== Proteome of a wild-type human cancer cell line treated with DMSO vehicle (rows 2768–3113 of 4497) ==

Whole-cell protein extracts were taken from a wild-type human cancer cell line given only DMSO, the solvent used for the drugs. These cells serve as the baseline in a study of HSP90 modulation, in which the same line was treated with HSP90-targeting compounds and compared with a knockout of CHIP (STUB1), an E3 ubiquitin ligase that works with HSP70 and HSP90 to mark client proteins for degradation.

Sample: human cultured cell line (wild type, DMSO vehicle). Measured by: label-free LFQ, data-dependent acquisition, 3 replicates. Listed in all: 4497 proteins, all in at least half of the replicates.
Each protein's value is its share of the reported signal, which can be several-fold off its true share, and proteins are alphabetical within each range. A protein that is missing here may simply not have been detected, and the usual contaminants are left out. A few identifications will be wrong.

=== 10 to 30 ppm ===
AATF; ABHD12; ABRAXAS2; ACO1; ADA; ADAM9; AFG2A; AGL; AK6; AKAP1; AKAP11; ALKBH5.
ANLN; AP2A2; ARID1A; ARIH1; ARL6IP4; ARMC1; ARMCX3; ASH2L; ATF1; ATP2A3; ATP6V1F; ATP6V1H.
ATRIP; AURKA; AURKB; BABAM1; BAG5; BCAP29; BCS1L; BPNT2; BRD2; BRWD1; C5orf22; C8orf33.
C9orf78; CAPG; CASP7; CBFB; CBL; CCZ1/CCZ1B; CD151; CD2AP; CDC123; CDC23; CDK7; CERS6.
CFDP1; CNNM4; CNOT2; CNOT3; CNOT7; CNPY3; COA6; COMMD9; COPS7A; COX20; CRABP1; CRELD2.
CSNK1D; CTSL; CUL5; DAG1; DCAF1; DCAF8; DCP1A; DCTN3; DCTN6; DDRGK1; DDX10; DDX31.
DERL2; DHRS4; DHRS7; DHX37; DIP2B; DPM3; DPP7; DRAP1; DTWD1; EED; EEFSEC; EEIG2.
EIF4EBP2; ELP2; ELP3; EPHB4; EPN1; ERAL1; ESF1; ESRP2; EXD2; EXOC2; FADD; FAM3C.
FAR1; FKBP11; FLNC; FRG1; GALNT6; GGA2; GID8; GINS2; GMDS; GMPR2; GNA13; GOLGA4.
GOLGB1; GON7; GOSR1; GPKOW; GPR89B/GPR89A; GPRC5A; GRK2; GSK3A; GSKIP; GTF2E2; HARS2; HBS1L.
HEBP2; HIBCH; HMGN4; HTATIP2; IER3IP1; IGF2R; IMP4; INTS1; INTS14; INTS9; IQGAP2; ISCU.
ITGB5; IWS1; JMJD6; KDM2A; KIF4A; KIFC1; KNTC1; LARS2; LCLAT1; LEMD2; LIMS1/LIMS2; LNPEP.
LRSAM1; LRWD1; LSM1; LYRM7; MACROD1; MAK16; MAN1B1; MAN2B1; MAP3K11; MAPK14; MCAT; MCU.
METTL16; MFAP1; MFF; MIEN1; MINPP1; MISP; MMGT1; MORF4L2; MPHOSPH8; MRPL10; MRPL14; MRPL20.
MRPL27; MRPL30; MRPL32; MRPL40; MRPL57; MRPS10; MRPS11; MRPS14; MRPS18A; MRPS24; MSMO1; MSRA.
MT-ATP8; MTPAP; MYO5A; NAE1; NCBP2AS2; NCDN; NDC80; NDUFA11; NDUFAF4; NDUFAF7; NDUFB8; NENF.
NOL10; NOL7; NOP53; NSA2; NT5C2; NT5DC2; NUBP1; OARD1; OTUD6B; OXCT1; PACSIN1; PARN.
PCCB; PCLAF; PCM1; PDF; PDLIM5; PEF1; PHC3; PHKA1; PI4KB; PKIB; PLOD1; PNKP.
POGLUT3; POLA2; POLD3; POLDIP3; POLE3; POLR2D; POLR2J/POLR2J3/POLR2J2; POLR2L; POP7; PPP1R13L; PPP4R1; PPP6R1.
PRIM1; PRIM2; PRUNE1; PSMF1; PTDSS1; PTGFRN; RB1; RBBP6; RBM42; RCC1L; RDH13; RER1.
RIC8B; RMI1; RNF2; ROCK2; RPP40; RRP8; RSBN1; RSF1; S100A4; SDHAF2; SDSL; SEC24B.
SEC24D; SELENOI; SENP3; SHC1; SHOC2; SLC27A3; SLC27A4; SLC44A1; SLC7A1; SLC7A2; SMPDL3B; SNAP23.
SPAG7; SPART; SPC25; SPRYD4; SRA1; SSNA1; STAP2; STK38; STOM; STRN; STRN3; STX12.
STX5; STX7; SUOX; SUPT4H1; SURF2; TAMM41; TBCE; TCEAL3/TCEAL5/TCEAL6; TEX264; TFB2M; TGOLN2; THEM6.
THG1L; TIA1; TIMM21; TJP2; TJP3; TM9SF1; TMED1; TMED5; TMEM245; TRAF2; TRAPPC4; TRIM56.
TRIP11; TRMT5; TRMT6; TSC22D2; TSEN15; TSEN34; TXN2; TXNDC9; UBE2A; UBE2G2; UBE2L6; UBE2R2.
UBE3A; UBE4B; UBL3; UBLCP1; UFSP2; UNC13D; URB1; USP47; UTP11; UTP3; UTP6; VAC14.
VANGL1; VPS11; VTI1B; WAC; WAPL; WASHC2A/WASHC2C; WDR33; WDR4; WDR55; WIPI2; WNK1; WTAP.
XAB2; XPNPEP3; XRCC4; YAP1; YRDC; ZMYND8; ZNF326; ZNF346; ZNF428; ZNF598.